EFL1 (Elongation factor-like GTPase 1), Homo sapiens (entries 1 to 207 of 623)

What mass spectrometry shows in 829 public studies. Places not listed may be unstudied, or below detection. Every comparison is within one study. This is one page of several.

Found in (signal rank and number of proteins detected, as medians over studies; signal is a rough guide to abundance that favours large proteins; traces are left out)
- intermediate monocytes | #220 of 4100 (1 study)
- A549-hACE2 cells (Homo sapiens with Severe acute respiratory syndrome coronavirus 2) | #450 of 6700 (1 study)
- A549-hACE2 cells | #480 of 6700 (1 study)
- cervical squamous cell carcinoma cells | #530 of 6300 (1 study)
- LPS141 cells | #540 of 6600 (1 study)
- HCT-15 cells | #490 of 5400 (1 study)
- osteoblasts | #730 of 7100 (1 study)
- RC-K8 cells | #820 of 7800 (1 study)
- urothelial cells | #820 of 7500 (1 study)
- urothelial cells (Homo sapiens with BK polyomavirus) | #850 of 7500 (1 study)
- OKF6/TERT1 cells | #630 of 4100 (1 study)
- vertebra bone marrow | #740 of 5400 (1 study)
- LM2 cells | #920 of 7400 (1 study)
- K029A cells | #880 of 6600 (1 study)
- giant cell tumor of bone cells | #920 of 7000 (1 study)
- OCI-Ly1 cells | #1000 of 7900 (1 study)
- cardiac microtissue | #650 of 3300 (1 study)
- mesangial cells | #960 of 6800 (1 study)
- cultured breast cell line | #990 of 6900 (1 study)
- oocytes | #530 of 1900 (1 study)
- pelvis bone marrow | #910 of 5500 (1 study)
- LS1034 cells | #1100 of 7900 (1 study)
- mammary epithelial and breast cancer cell lines | #820 of 4300 (1 study)
- testis | #970 of 5700 (1 study)
- HaCaT cells (Homo sapiens with Human alphaherpesvirus 1) | #980 of 5800 (1 study)
- A549 cells (Homo sapiens with Simian adenovirus Y25 with Severe acute respiratory syndrome coronavirus 2) | #1000 of 6400 (1 study)
- MDA-MB-231-LM2 cells | #980 of 5600 (1 study)
- renal proximal tubular epithelial cells | #1100 of 7500 (1 study)
- KBM-7 cells | #1200 of 7500 (1 study)
- osteosarcoma cells | #1100 of 7100 (1 study)
- NCI-H1568 cells | #1200 of 7200 (1 study)
- TEX cells | #1100 of 6800 (1 study)
- MRC-5 cells (Homo sapiens with Simian adenovirus Y25 with Severe acute respiratory syndrome coronavirus 2) | #1100 of 5900 (1 study)
- fibroblasts (Homo sapiens with Murine respirovirus) | #1200 of 7300 (1 study)
- LS180 cells | #1500 of 11000 (1 study)
- hTERT RPE-1 cells | #1200 of 7100 (3 studies, 640 to 1800)
- A549 cells (Homo sapiens with Influenza A virus) | #1200 of 7100 (4 studies, 840 to 1800)
- SaOS-2 cells | #1200 of 7000 (1 study)
- hESC-derived organoids | #1200 of 7200 (1 study)
- A549 cells (Homo sapiens with Influenza B virus) | #1100 of 5300 (1 study)
- renal proximal tubular epithelial cells (Homo sapiens with BK polyomavirus) | #1200 of 7500 (1 study)
- bone marrow mesenchymal stem cells | #1100 of 5500 (2 studies, 810 to 1300)
- HLE-B3 cells | #1000 of 4600 (1 study)
- COR-L24 cells | #1400 of 8500 (1 study)
- HFFF-TERT fibroblasts (Homo sapiens with human cytomegalovirus) | #1100 of 5800 (1 study)
- iPSC-derived midbrain progenitor cells | #1200 of 6700 (1 study)
- kidney tubular epithelial cells | #1500 of 9200 (1 study)
- NALM-6 cells | #1400 of 8100 (1 study)
- HFFF-TERT fibroblasts | #1300 of 6900 (2 studies, 1200 to 1400)
- fibroblasts (Homo sapiens with human cytomegalovirus) | #1300 of 6600 (1 study)
- pelvis | #1200 of 5400 (1 study)
- placenta barrier model | #1300 of 7000 (1 study)
- iPSC-derived neuronal cells | #1400 of 7600 (1 study)
- T-ALL cells | #1400 of 7500 (1 study)
- glioblastoma cells | #1500 of 8700 (2 studies, 680 to 2200)
- meibomian gland carcinoma cells | #970 of 3800 (1 study)
- intestinal epithelial cell monolayers | #1200 of 5500 (1 study)
- NCI-H929 cells | #1500 of 8500 (1 study)
- JJN-3 cells | #1500 of 8400 (1 study)
- HFFF-TERT fibroblasts (Homo sapiens with Vaccinia virus) | #1300 of 6900 (2 studies, 1300 to 1400)
- Ishikawa cells | #1300 of 6800 (1 study)
- brain endothelial cells | #1500 of 8500 (1 study)
- KM12L4a cells | #1200 of 5600 (1 study)
- HFFF2 cells (Homo sapiens with Human betaherpesvirus 5) | #1400 of 6800 (1 study)
- kidney endothelial cells | #1500 of 8500 (1 study)
- lung endothelial cells | #1600 of 8500 (1 study)
- GSC456 glioblastoma stem cells | #1400 of 7000 (1 study)
- THP-1 macrophages (Homo sapiens with Vaccinia virus) | #1500 of 7200 (1 study)
- RKO cells | #1300 of 5200 (9 studies, middle half 1000 to 1300)
- HFFF-TERT fibroblasts (Homo sapiens with Human betaherpesvirus 5) | #1500 of 7000 (2 studies, 1400 to 1500)
- metastatic pancreatic ductal adenocarcinoma tumor | #1500 of 7000 (1 study)
- vertebra | #1300 of 5700 (1 study)
- ovarian clear cell carcinoma cells | #1400 of 6100 (1 study)
- A549 cells | #1400 of 6300 (27 studies, middle half 1100 to 1800)
- MOLT-4 cells | #1300 of 5600 (2 studies, 1300 to 1400)
- SEM cells | #1600 of 8100 (1 study)
- stem cell-derived cerebral organoids | #1400 of 5600 (1 study)
- glioma stem cells | #1700 of 8500 (2 studies, 1600 to 1700)
- mesenchymal stem cells | #1400 of 6300 (3 studies, 1300 to 2200)
- U1 cells (Homo sapiens with Human immunodeficiency virus 1) | #1500 of 6400 (1 study)
- patient-derived tumoroids | #1500 of 6600 (1 study)
- endothelial cells | #1200 of 4300 (1 study)
- blood outgrowth endothelial cells | #1700 of 8300 (1 study)
- BJ-5ta cells | #1500 of 6400 (1 study)
- U-87 MG cells | #1600 of 7400 (3 studies, 1600 to 2100)
- germinal vesicle oocytes | #1500 of 6000 (1 study)
- 2-cell embryo | #1500 of 6100 (1 study)
- blood platelets | #1200 of 3700 (2 studies, 880 to 1500)
- MCF7 and T47D cells | #1700 of 7400 (1 study)
- BT-549 cells | #1700 of 7000 (3 studies, 1200 to 2100)
- SK-N-SH cells (Homo sapiens with Severe acute respiratory syndrome coronavirus 2) | #1400 of 4600 (1 study)
- prostate cancer cells | #2000 of 9600 (1 study)
- iPSC-derived neural cells | #1900 of 8300 (1 study)
- cardiac endothelial cells | #1900 of 8400 (1 study)
- organotypic epidermis | #1700 of 6700 (1 study)
- epidermis | #900 of 1900 (1 study)
- liver endothelial cells | #1900 of 8400 (1 study)
- Panc 10.05 cells | #1600 of 5500 (1 study)
- SNU-C5 cells (Homo sapiens with Escherichia coli) | #2000 of 9100 (1 study)
- HAP1 cells | #1800 of 7000 (12 studies, middle half 1200 to 2000)
- bone marrow mesenchymal stromal cells | #1600 of 5800 (1 study)
- A549 cells (Homo sapiens with Severe acute respiratory syndrome coronavirus 2) | #1400 of 4100 (4 studies, 1200 to 2300)
- skull | #1500 of 5100 (1 study)
- MKL-1 cells (Homo sapiens with Merkel cell polyomavirus) | #1400 of 3900 (1 study)
- bronchoalveolar lavage fluid | #1500 of 4600 (1 study)
- 1321N1 cells | #2300 of 11000 (1 study)
- SNU-C5 cells | #2000 of 8000 (1 study)
- CD34+ hematopoietic stem/progenitor cells | #1800 of 7000 (1 study)
- HFF-1 cells (Homo sapiens with Human betaherpesvirus 5) | #1600 of 5100 (1 study)
- cancer cell lines | #1800 of 6900 (2 studies, 780 to 2900)
- pleura | #1700 of 5500 (1 study)
- MRC-5 cells | #1500 of 4700 (2 studies, 1100 to 2000)
- HFFF2 cells | #1800 of 6700 (1 study)
- ARPE-19 cells | #1800 of 6600 (2 studies, 1300 to 2400)
- HEK293 Flp-In cells | #2100 of 8400 (1 study)
- lymphoma cell lines | #2200 of 9100 (1 study)
- luminal progenitor cells | #1700 of 5800 (1 study)
- MDA-MB-468 cells | #1800 of 6200 (4 studies, 1200 to 2900)
- fibroblasts | #1900 of 6800 (5 studies, 900 to 3800)
- aortic endothelial cells | #1800 of 6100 (2 studies)
- N/TERT keratinocytes | #1600 of 4700 (1 study)
- KM12C cells | #1900 of 6800 (1 study)
- stem cell-derived cardiomyocyte aggregates | #1500 of 4000 (1 study)
- iPSC-derived cardiac cells | #1900 of 6800 (1 study)
- cerebral organoids | #1900 of 6800 (5 studies, 1700 to 3400)
- synovial membrane | #2000 of 7000 (1 study)
- adipocytes | #1300 of 3000 (1 study)
- Merkel cell carcinoma xenograft tumor (Homo sapiens with Mus musculus) | #2400 of 11000 (1 study)
- U937 cells | #1700 of 5400 (6 studies, 1100 to 2300)
- SCC13 cells | #1600 of 4400 (1 study)
- BJ fibroblasts | #1200 of 2500 (1 study)
- exocrine pancreas parenchyma | #1800 of 5900 (1 study)
- KM12 cells | #1800 of 5500 (2 studies, 1500 to 2000)
- sperm | #1700 of 5000 (3 studies, 1700 to 2200)
- MEL202 R625G-DEG cells | #2100 of 7900 (1 study)
- SK-BR-3 cells | #1800 of 5600 (3 studies, 1100 to 3800)
- U2OS cells | #1900 of 6400 (15 studies, middle half 1700 to 2600)
- dental pulp stem cells | #1600 of 4400 (1 study)
- NCI-H660 cells | #2400 of 9500 (1 study)
- tumor | #1900 of 6200 (1 study)
- MEG-01 cells | #2100 of 7300 (2 studies, 1400 to 2700)
- Jurkat cells | #2000 of 6500 (15 studies, middle half 1600 to 2600)
- HaCaT cells | #1800 of 5800 (5 studies, 980 to 2300)
- ascending colon | #1200 of 2300 (1 study)
- bone marrow stromal stem cells | #1500 of 3700 (1 study)
- synovial fibroblasts | #1900 of 6000 (1 study)
- induced pluripotent stem cells | #2200 of 7700 (15 studies, middle half 1500 to 2400)
- WaGa cells (Homo sapiens with Merkel cell polyomavirus) | #1600 of 4200 (1 study)
- HEK293A cells | #1600 of 4400 (1 study)
- A673 cells | #1900 of 5900 (2 studies, 1400 to 2400)
- H9 embryonic stem cells | #1700 of 4600 (1 study)
- adipose tissue mast cells | #1400 of 3000 (1 study)
- iPSC-derived retinal pigment epithelium | #2200 of 7600 (1 study)
- HUVEC | #2000 of 6500 (5 studies, 1900 to 3000)
- melanoma | #2200 of 7400 (2 studies, 1600 to 2800)
- cortical organoids | #1800 of 4900 (3 studies, 1400 to 2300)
- Ewing sarcoma xenograft tumors (Homo sapiens with Mus musculus) | #1900 of 5600 (1 study)
- hepatic stellate cells | #2000 of 6400 (1 study)
- brain microvascular endothelial cells | #1800 of 4900 (5 studies, 1500 to 1800)
- DKFZ-BT66 cells | #1900 of 5700 (1 study)
- MNT-1 cells | #1900 of 5800 (2 studies, 1700 to 2200)
- iPS cells | #1600 of 3800 (4 studies, 1000 to 3100)
- skull bone marrow | #1700 of 4300 (1 study)
- enteroids | #2000 of 6300 (1 study)
- SCaBER cells | #1900 of 5400 (1 study)
- ML-2 cells | #2000 of 5800 (1 study)
- D283 Med cells | #2500 of 9600 (1 study)
- iPSC-derived microglia | #2100 of 6700 (2 studies, 1700 to 2600)
- PSN1 cells | #2500 of 8900 (1 study)
- cancer-associated fibroblasts | #2100 of 6700 (2 studies, 1900 to 2300)
- MCF10A cells | #2100 of 6400 (6 studies, 430 to 2600)
- NB1 cells | #2400 of 8300 (2 studies, 1700 to 3100)
- bone marrow plasma cells | #2000 of 5900 (1 study)
- BT-474 cells | #2000 of 5800 (4 studies, 1000 to 2900)
- EA.hy926 cells | #2300 of 7900 (2 studies, 2300 to 2400)
- Expi293F cells | #1500 of 3400 (1 study)
- T24 cells | #2300 of 7700 (2 studies, 2200 to 2500)
- Hs 578T cells | #2000 of 5600 (2 studies, 1100 to 2900)
- SH-SY5Y cells | #2300 of 7500 (12 studies, middle half 1800 to 2700)
- iPSC-derived cortical neurons | #2000 of 5500 (2 studies, 1600 to 2400)
- Ramos cells | #2000 of 5500 (4 studies, 1500 to 2400)
- imBMEP-A cells | #1600 of 3500 (1 study)
- kidney tubulointerstitium | #2200 of 6800 (1 study)
- keratinocytes | #1700 of 4100 (4 studies, 1600 to 2100)
- MDA-MB-231 cells | #2100 of 5900 (19 studies, middle half 1700 to 2400)
- cardiac organoids | #2000 of 5200 (2 studies, 1500 to 2400)
- PeTa cells | #1600 of 3700 (1 study)
- Calu-3 cells (Homo sapiens with Severe acute respiratory syndrome coronavirus 2) | #2300 of 7400 (4 studies, 1300 to 3400)
- macrophages | #1700 of 3900 (1 study)
- colon organoids | #2000 of 5400 (2 studies, 740 to 3300)
- pancreatic stroma | #2000 of 5300 (1 study)
- DKFZ-BT40 cells | #2100 of 5600 (1 study)
- peripheral blood mononuclear cells | #2100 of 6100 (4 studies, 1700 to 2800)
- gingival fibroblasts (Homo sapiens with Human alphaherpesvirus 1) | #2000 of 5200 (1 study)
- cultured cancer cells | #2500 of 8300 (1 study)
- cholangiocytes | #2400 of 7500 (1 study)
- dermal fibroblasts | #2100 of 5700 (8 studies, middle half 1700 to 2800)
- U251 cells | #2300 of 6600 (2 studies, 1600 to 3000)
- A549 cells (Homo sapiens with Human adenovirus C serotype 5) | #2100 of 5600 (1 study)
- iPSC-derived astrocytes (Homo sapiens with JC polyomavirus) | #2400 of 7600 (1 study)
- embryonic stem cells | #2400 of 7200 (5 studies, 1200 to 3300)
- AsPC-1 cells | #2000 of 5300 (2 studies, 1400 to 2600)
- colorectal cancer organoids | #2200 of 6300 (2 studies, 1900 to 2600)
- A549-ACE2 cells | #2100 of 5700 (3 studies, 1400 to 3000)
- liver sinusoidal endothelial cells | #2300 of 6800 (1 study)
- A549-ACE2 cells (Homo sapiens with Severe acute respiratory syndrome coronavirus 2) | #2100 of 5700 (3 studies, 1300 to 3000)
- platelets | #1700 of 3500 (3 studies, 1500 to 2100)